# Merozoite surface protein 9 (MSP9), Plasmodium falciparum

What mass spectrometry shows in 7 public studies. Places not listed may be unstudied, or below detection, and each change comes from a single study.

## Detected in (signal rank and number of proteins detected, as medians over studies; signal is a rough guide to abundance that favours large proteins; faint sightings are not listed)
asexual blood stage (Plasmodium falciparum with Homo sapiens): #550 of 5900 (1 study)
cultured cells: #720 of 3800 (2 studies, 650 to 790)
ookinetes: #580 of 1400 (1 study)
gametocytes: #970 of 3300 (2 studies, 840 to 1100)

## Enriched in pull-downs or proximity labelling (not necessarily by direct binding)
HA-tagged CyRPA pull-down vs untagged control, both DSP crosslinked [anti-HA immunoprecipitates from saponin-lysed Plasmodium falciparum 3D7 schizonts grown in human erythrocytes]: 14× (n=3)
Rh5 prodomain-HA pull-down vs untagged 3D7 control, no crosslinker [anti-HA pull-downs from WM382-arrested Plasmodium falciparum schizonts]: 3.2× (n=3)